**Mus musculus Park7 Parkinson disease protein 7 homolog [Q99LX0] (entries 1 to 285 of 571)**

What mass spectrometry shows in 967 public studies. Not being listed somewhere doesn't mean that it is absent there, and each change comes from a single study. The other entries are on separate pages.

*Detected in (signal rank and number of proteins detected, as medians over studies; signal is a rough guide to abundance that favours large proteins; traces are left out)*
somatosensory cortex  rank 10 of 250 (1 study)
rectus femoris muscle  rank 36 of 2700 (1 study)
pancreatic cancer organoids  rank 60 of 5100 (1 study)
lens fiber cells  rank 53 of 2300 (1 study)
extensor digitorum longus muscle  rank 76 of 3400 (2 studies, 69 to 82)
quadriceps muscle  rank 75 of 3100 (3 studies, 71 to 130)
gastrocnemius muscle  rank 64 of 2300 (8 studies, middle half 51 to 66)
Renca cells  rank 42 of 920 (1 study)
marginal zone B cells  rank 97 of 4900 (1 study)
splenic marginal zone B cells  rank 98 of 4900 (1 study)
round spermatids  rank 110 of 6100 (2 studies, 100 to 120)
frontal cortex  rank 97 of 4200 (3 studies, 37 to 590)
muscle  rank 90 of 3500 (3 studies, 84 to 120)
nucleus pulposus  rank 100 of 4300 (1 study)
activated splenocytes  rank 120 of 5000 (1 study)
blood basophils  rank 110 of 3700 (1 study)
skeletal muscle  rank 98 of 3000 (18 studies, middle half 81 to 140)
forearm bone  rank 140 of 6400 (1 study)
sperm  rank 120 of 4200 (3 studies, 85 to 260)
prostate  rank 110 of 3100 (2 studies, 100 to 120)
embryonic cerebral cortex  rank 160 of 6200 (2 studies, 130 to 180)
triceps brachii muscle  rank 90 of 2000 (1 study)
muscle-tendon junction  rank 120 of 3400 (1 study)
pelvis  rank 160 of 6100 (1 study)
peritoneal mast cells  rank 140 of 4700 (1 study)
CD4+ T cells  rank 160 of 6100 (9 studies, middle half 140 to 280)
EpH4 cells  rank 89 of 1800 (1 study)
epididymal white adipose tissue  rank 150 of 4800 (5 studies, 100 to 250)
kidney glomerulus  rank 200 of 8800 (1 study)
spermatocytes  rank 180 of 7000 (1 study)
neural retina  rank 170 of 6200 (2 studies, 130 to 220)
neocortex  rank 160 of 5100 (1 study)
leukemia stem cells  rank 170 of 6100 (2 studies, 120 to 220)
muscle stem cells  rank 170 of 5900 (2 studies, 73 to 270)
femur  rank 140 of 3700 (2 studies)
preMegE bone marrow progenitors  rank 150 of 4200 (1 study)
peripheral nerve  rank 120 of 2900 (1 study)
tibialis anterior muscle  rank 100 of 1900 (4 studies, 31 to 110)
thymus  rank 210 of 7800 (3 studies, 170 to 260)
cortical thymic epithelial cells  rank 130 of 2900 (1 study)
spleen T cells  rank 140 of 3300 (1 study)
blood progenitor cells  rank 220 of 8300 (1 study)
preCFU-E bone marrow progenitors  rank 160 of 4400 (1 study)
T cells  rank 180 of 5100 (4 studies, 100 to 260)
soleus muscle  rank 150 of 3500 (8 studies, middle half 98 to 150)
immortalized bone marrow-derived macrophages  rank 170 of 4400 (5 studies, 160 to 1100)
microglia  rank 190 of 5600 (10 studies, middle half 130 to 380)
mini-oocytes  rank 200 of 6000 (1 study)
subcutaneous adipose tissue  rank 200 of 6200 (2 studies, 89 to 310)
flexor digitorum brevis muscle  rank 100 of 1700 (1 study)
sciatic nerve  rank 190 of 5500 (6 studies, 94 to 1400)
cultured hippocampal neurons  rank 170 of 4400 (1 study)
lens  rank 150 of 3100 (2 studies, 130 to 170)
visceral adipose tissue  rank 220 of 6300 (2 studies, 90 to 350)
mast cells  rank 230 of 6600 (1 study)
cytotoxic T cells  rank 230 of 6600 (5 studies, 200 to 310)
sublingual gland  rank 180 of 3900 (1 study)
subcutaneous white adipose tissue  rank 220 of 6100 (3 studies, 150 to 1000)
midbrain  rank 200 of 5100 (1 study)
cochlea  rank 100 of 1300 (1 study)
late 2-cell embryo  rank 220 of 5200 (2 studies, 200 to 230)
reticulocytes  rank 130 of 2000 (1 study)
peritoneal macrophages  rank 250 of 6800 (1 study)
γδT17 cells  rank 240 of 6100 (1 study)
pancreatic epithelial cells  rank 220 of 5400 (1 study)
intestine  rank 230 of 6000 (4 studies, 130 to 420)
MII oocytes  rank 220 of 5200 (3 studies, 200 to 240)
left ventricle  rank 200 of 4600 (7 studies, 90 to 460)
testis  rank 210 of 4800 (10 studies, middle half 150 to 280)
calvaria  rank 210 of 4600 (1 study)
brainstem  rank 220 of 5000 (2 studies, 190 to 240)
pancreatic cancer cells  rank 260 of 7100 (1 study)
BMA3.1A7 cells  rank 230 of 5500 (1 study)
neuroblastoma tumor  rank 280 of 8200 (2 studies, 170 to 390)
Hoxb8 progenitor cells  rank 210 of 4800 (1 study)
cultured microglia  rank 260 of 7000 (1 study)
spleen  rank 240 of 6100 (13 studies, middle half 200 to 340)
spleen B cells  rank 240 of 5900 (2 studies, 160 to 320)
kidney tubules  rank 240 of 6100 (2 studies, 200 to 280)
retina  rank 180 of 3000 (16 studies, middle half 120 to 260)
bone marrow monocytes  rank 200 of 4100 (1 study)
pancreatic islets  rank 240 of 5500 (7 studies, 98 to 360)
late 1-cell embryo  rank 230 of 5200 (2 studies, 220 to 250)
CD8+ T cells  rank 260 of 6500 (15 studies, middle half 200 to 390)
dentate gyrus granule cell layer  rank 200 of 3700 (1 study)
right ventricle  rank 220 of 4800 (4 studies, 210 to 410)
hippocampal CA pyramidal cell layer  rank 200 of 3800 (1 study)
paw skin  rank 270 of 6900 (2 studies, 200 to 340)
hypothalamus  rank 210 of 3900 (9 studies, middle half 200 to 620)
hematopoietic progenitor cells  rank 270 of 6600 (1 study)
stomach  rank 290 of 7700 (3 studies, 280 to 1300)
brain endothelial cells  rank 210 of 3700 (6 studies, 160 to 350)
natural killer cells  rank 230 of 4600 (2 studies)
ovary  rank 280 of 6900 (2 studies, 110 to 460)
LSK hematopoietic stem and progenitor cells  rank 140 of 1500 (1 study)
splenic red pulp macrophages  rank 280 of 6400 (1 study)
dorsal root ganglion  rank 310 of 7900 (3 studies, 290 to 500)
lung neutrophils  rank 220 of 4000 (2 studies, 180 to 270)
cortical GFP-negative cells  rank 220 of 3900 (2 studies, 210 to 230)
cardiac endothelial cells  rank 170 of 2100 (1 study)
BV-2 cells  rank 280 of 6000 (5 studies, 160 to 2100)
IMG microglial cells  rank 320 of 7700 (2 studies, 240 to 390)
reprogrammed hepatocytes  rank 220 of 3800 (1 study)
spinal cord  rank 210 of 3300 (6 studies, 70 to 280)
peritoneal exudate cells  rank 250 of 4700 (1 study)
CGR8 cells  rank 290 of 6000 (1 study)
spermatogonia  rank 290 of 5900 (2 studies, 150 to 420)
renal proximal tubule cells  rank 170 of 2000 (1 study)
Hoxb8-FL cells  rank 190 of 2600 (1 study)
hematopoietic stem cells  rank 150 of 1500 (3 studies, 120 to 520)
bone marrow pro/pre-B cells  rank 240 of 4200 (1 study)
cancer-associated fibroblasts  rank 280 of 5500 (1 study)
1-cell embryo  rank 170 of 2000 (2 studies, 160 to 190)
lung  rank 280 of 5000 (22 studies, middle half 220 to 500)
lung fibroblasts  rank 330 of 7100 (1 study)
seminal vesicle  rank 92 of 560 (1 study)
activated B cells  rank 350 of 7800 (2 studies, 280 to 420)
calvarial osteoblasts  rank 280 of 4800 (1 study)
aortic root  rank 200 of 2400 (1 study)
cerebellum  rank 240 of 3500 (12 studies, middle half 220 to 310)
C2C12 myotubes  rank 250 of 3700 (4 studies, 200 to 1900)
fetal liver HSPCs  rank 250 of 3800 (1 study)
T-cell blasts  rank 260 of 4100 (1 study)
diaphragm  rank 320 of 6100 (1 study)
pluripotent stem cells  rank 340 of 7000 (1 study)
ventral tegmental area  rank 240 of 3200 (1 study)
germinal vesicle oocytes  rank 250 of 3800 (2 studies, 180 to 320)
kidney  rank 280 of 4600 (27 studies, middle half 230 to 410)
adipose tissue  rank 340 of 6500 (1 study)
AML cells  rank 310 of 5600 (1 study)
cortico-hippocampal neurons  rank 260 of 3800 (1 study)
Neuro-2a cells  rank 300 of 5200 (4 studies, 110 to 450)
submandibular gland  rank 260 of 3900 (1 study)
Ba/F3 cells  rank 300 of 4900 (3 studies, 190 to 310)
cecum  rank 280 of 4200 (1 study)
lacrimal gland  rank 170 of 1500 (1 study)
Paneth cells (Mus musculus with Salmonella enterica)  rank 290 of 4600 (1 study)
pre-B cells  rank 240 of 3000 (2 studies, 210 to 270)
aorta  rank 230 of 2800 (6 studies, 140 to 360)
Paneth cells  rank 300 of 4600 (1 study)
4-cell embryo  rank 180 of 1700 (4 studies, 150 to 230)
cortical projection neurons  rank 170 of 1400 (1 study)
primary hepatocytes  rank 320 of 4900 (2 studies, 100 to 530)
2-cell embryo  rank 190 of 1800 (2 studies, 170 to 220)
lung adenocarcinoma cells  rank 340 of 5500 (1 study)
rod photoreceptors  rank 150 of 1100 (1 study)
liver  rank 300 of 4500 (97 studies, middle half 210 to 430)
heart  rank 260 of 3200 (39 studies, middle half 210 to 340)
RAW264.7 cells  rank 280 of 3800 (6 studies, 150 to 400)
embryonic stem cells  rank 320 of 4900 (26 studies, middle half 210 to 480)
GT1-7 cells  rank 280 of 3700 (1 study)
thalamus  rank 330 of 5200 (2 studies, 320 to 340)
striatum  rank 320 of 4700 (11 studies, middle half 260 to 370)
gastruloids  rank 330 of 5000 (1 study)
hippocampus  rank 300 of 4100 (49 studies, middle half 220 to 450)
heart left ventricle  rank 230 of 2500 (8 studies, middle half 190 to 250)
metaphase II oocytes  rank 190 of 1600 (1 study)
osteoclasts  rank 280 of 3400 (1 study)
cone photoreceptors  rank 160 of 1100 (1 study)
brain  rank 320 of 4400 (47 studies, middle half 230 to 420)
LM3 cells  rank 360 of 5800 (1 study)
bone marrow  rank 250 of 2600 (5 studies, 240 to 1300)
oocytes  rank 200 of 1800 (8 studies, middle half 140 to 260)
cortex  rank 280 of 3400 (4 studies, 210 to 370)
hepatocytes  rank 300 of 3900 (5 studies, 120 to 1000)
C2C12 cells  rank 380 of 6100 (2 studies, 340 to 430)
inhibitory forebrain neurons  rank 300 of 3800 (1 study)
embryo  rank 360 of 5400 (2 studies, 350 to 380)
prefrontal cortex  rank 370 of 5600 (4 studies, 260 to 530)
AML12 cells  rank 320 of 4100 (3 studies, 300 to 520)
small intestine  rank 360 of 5200 (3 studies, 190 to 2500)
lung tumor  rank 350 of 5000 (2 studies, 230 to 480)
morula  rank 250 of 2400 (4 studies, 210 to 370)
skin fibroblasts  rank 370 of 5400 (1 study)
kidney (Mus musculus with Mouse kidney parvovirus)  rank 230 of 2100 (1 study)
activated T cells  rank 240 of 2300 (1 study)
forepaw  rank 300 of 3500 (1 study)
right atrium  rank 380 of 5500 (2 studies, 240 to 520)
8-cell embryo  rank 220 of 1900 (4 studies, 180 to 250)
small cell lung cancer cells  rank 390 of 5700 (1 study)
plantaris muscle  rank 89 of 300 (1 study)
somites  rank 450 of 7500 (1 study)
naive CD8+ T cells  rank 360 of 4700 (2 studies, 200 to 510)
anterior presomitic mesoderm  rank 450 of 7500 (1 study)
corpus callosum  rank 370 of 5100 (2 studies, 340 to 410)
brain interstitial fluid  rank 120 of 510 (1 study)
Pfa1 cells  rank 340 of 4100 (1 study)
B cells  rank 420 of 6000 (3 studies, 110 to 1300)
cortical neurons  rank 370 of 4900 (9 studies, middle half 290 to 480)
left atrium  rank 390 of 5300 (2 studies, 230 to 550)
type II pneumocytes  rank 220 of 1600 (1 study)
NCU10K cells  rank 330 of 3600 (1 study)
pancreas  rank 380 of 4800 (4 studies, 200 to 580)
posterior presomitic mesoderm  rank 480 of 7400 (1 study)
Th2 cells  rank 470 of 7200 (2 studies, 430 to 510)
brown adipose tissue  rank 340 of 3800 (12 studies, middle half 320 to 440)
full-grown oocytes  rank 320 of 3200 (2 studies, 160 to 470)
thoracic aorta  rank 380 of 4400 (2 studies, 230 to 530)
motor cortex  rank 260 of 2100 (1 study)
Purkinje cells  rank 290 of 2600 (1 study)
gonadal white adipocytes  rank 500 of 7600 (1 study)
embryo head  rank 500 of 7400 (1 study)
mammary tumor cells  rank 310 of 2800 (2 studies, 260 to 350)
middle cerebral artery  rank 190 of 1100 (1 study)
intestinal epithelial cells  rank 500 of 7300 (1 study)
neural progenitor cells  rank 400 of 4600 (2 studies, 340 to 470)
RIL-175 cells  rank 260 of 1900 (1 study)
CT26 cells  rank 270 of 2100 (1 study)
heart infarct border zone  rank 320 of 2900 (1 study)
cardiac outflow tract  rank 470 of 6200 (1 study)
primary neurons  rank 420 of 5000 (2 studies, 350 to 490)
olfactory bulb  rank 360 of 3600 (3 studies, 290 to 580)
Y1 cells  rank 350 of 3400 (1 study)
lineage-negative bone marrow cells  rank 380 of 4000 (1 study)
cerebral cortex  rank 400 of 4400 (16 studies, middle half 300 to 780)
bone marrow neutrophils  rank 380 of 4000 (3 studies, 260 to 400)
intestinal organoids  rank 410 of 4600 (3 studies, 340 to 560)
naive CD4+ T cells  rank 340 of 3100 (3 studies, 160 to 980)
pancreatic beta cells  rank 320 of 2700 (2 studies, 19 to 610)
RAW264.7 cells (Mus musculus with Streptococcus suis)  rank 320 of 2800 (1 study)
colon (Mus musculus with Citrobacter rodentium)  rank 420 of 4700 (1 study)
colon  rank 350 of 3300 (12 studies, middle half 290 to 440)
Hoxb8-derived macrophages  rank 440 of 5100 (2 studies, 420 to 460)
lymph node T cells  rank 520 of 7000 (1 study)
retinal progenitor cells  rank 440 of 4700 (1 study)
neural stem cells  rank 380 of 3600 (4 studies, 350 to 400)
tear fluid  rank 230 of 1300 (2 studies, 220 to 250)
tendon  rank 360 of 3000 (2 studies, 210 to 500)
astrocytes  rank 540 of 6800 (2 studies, 380 to 710)
cortical cultures (Mus musculus with Human alphaherpesvirus 1)  rank 430 of 4100 (1 study)
induced regulatory T cells  rank 410 of 3800 (1 study)
macrophages  rank 500 of 5500 (2 studies, 430 to 570)
bone marrow-derived macrophages (Mus musculus with Mycobacterium avium)  rank 310 of 2100 (1 study)
head  rank 510 of 5800 (1 study)
ML-1 cells  rank 570 of 7000 (1 study)
oocytes and preimplantation embryos  rank 350 of 2600 (1 study)
splenic CD4+ T cells  rank 280 of 1700 (1 study)
liver sinusoidal endothelial cells  rank 560 of 6500 (1 study)
small mesenteric artery  rank 230 of 1100 (1 study)
cardiomyocytes  rank 280 of 1600 (4 studies, 240 to 510)
J774A.1 cells  rank 550 of 5900 (1 study)
jejunum  rank 480 of 4500 (4 studies, 230 to 750)
back skin  rank 430 of 3600 (1 study)
Hepa 1-6 cells  rank 560 of 6100 (2 studies, 440 to 690)
preosteoclasts  rank 540 of 5600 (1 study)
Pfa1 embryonic fibroblasts  rank 320 of 1900 (1 study)
NSC-34 cells  rank 580 of 6300 (1 study)
nucleus accumbens  rank 310 of 1700 (4 studies, 170 to 320)
KPK cells  rank 450 of 3700 (1 study)
forebrain  rank 520 of 4700 (2 studies, 140 to 890)
E0771 cells  rank 590 of 6000 (1 study)
synovial fluid  rank 340 of 2000 (1 study)
bone marrow-derived macrophages  rank 460 of 3600 (13 studies, middle half 370 to 750)
colonic mucus  rank 300 of 1500 (1 study)
cortical neurons (Mus musculus with West Nile virus)  rank 540 of 4800 (1 study)
bEnd.3 cells  rank 570 of 5300 (2 studies, 560 to 580)
aortic arch  rank 340 of 1900 (2 studies, 330 to 360)
3T3-L1 adipocytes  rank 420 of 3000 (1 study)
circle of Willis  rank 500 of 4000 (1 study)
distal colon  rank 610 of 6000 (1 study)
MH22a cells  rank 630 of 6300 (1 study)
urine  rank 290 of 1300 (2 studies, 210 to 370)
primary myoblasts  rank 570 of 5000 (2 studies, 310 to 830)
B16 cells  rank 600 of 5600 (1 study)
ventral mesencephalon  rank 310 of 1500 (1 study)
cortical cultures  rank 420 of 2700 (2 studies, 380 to 450)
spinal cord neural stem cells  rank 590 of 5400 (1 study)
gonadal white adipose tissue  rank 260 of 1000 (1 study)
proximal colon  rank 630 of 5900 (1 study)
saliva  rank 420 of 2700 (1 study)
LLC cells  rank 600 of 5500 (1 study)
skin  rank 420 of 2600 (4 studies, 270 to 590)
medial forebrain bundle  rank 320 of 1500 (1 study)
N9 microglia  rank 660 of 6300 (1 study)
ear dermis  rank 370 of 2000 (1 study)
blood myeloid cells  rank 640 of 6000 (1 study)
activated CD4+ T cells  rank 560 of 4600 (2 studies, 510 to 620)
cortical astrocytes  rank 520 of 3900 (2 studies, 190 to 850)
embryonic fibroblasts  rank 600 of 4800 (26 studies, middle half 510 to 740)
B16-F10 cells  rank 750 of 7400 (1 study)
Th17 cells  rank 600 of 4600 (2 studies, 240 to 960)
MIN6 cells  rank 670 of 5600 (2 studies, 580 to 760)
abscess interface (Mus musculus with Staphylococcus aureus)  rank 420 of 2200 (1 study)
NIH-3T3 cells  rank 590 of 4300 (9 studies, middle half 350 to 710)
bone marrow stromal cells  rank 260 of 800 (1 study)